**F-box and WD-40 domain protein 24 (Fbxw24) in Mus musculus**

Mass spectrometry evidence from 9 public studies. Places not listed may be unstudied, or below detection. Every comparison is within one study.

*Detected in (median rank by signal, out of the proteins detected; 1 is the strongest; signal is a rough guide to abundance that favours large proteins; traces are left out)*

  full-grown oocytes — #52 of 4200 (1 study)
  oocytes and preimplantation embryos — #57 of 2600 (1 study)
  MII oocytes — #54 of 1800 (2 studies, 25 to 84)
  oocytes — #56 of 1500 (5 studies, 24 to 3700)
  mini-oocytes — #220 of 6000 (1 study)

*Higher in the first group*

  postnatal day 5 vs day 2 [oocytes isolated from mouse ovaries]: 38× (n=6)
  postnatal day 10 vs day 5 [oocytes isolated from mouse ovaries]: 1.9× (n=6)
  postnatal day 15 vs day 10 [oocytes isolated from mouse ovaries]: 2.4× (n=6)

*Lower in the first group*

  4F mini-oocytes (day 21) vs in vivo fully grown oocytes [oocyte-like cells (mini-oocytes) induced in culture from mouse embryonic stem cells vs fully grown oocytes collected from ovaries of mice]: 5.7× (n=3)
  8F mini-oocytes (day 21) vs in vivo fully grown oocytes [oocyte-like cells (mini-oocytes) induced in culture from mouse embryonic stem cells vs fully grown oocytes collected from ovaries of mice]: 6× (n=3)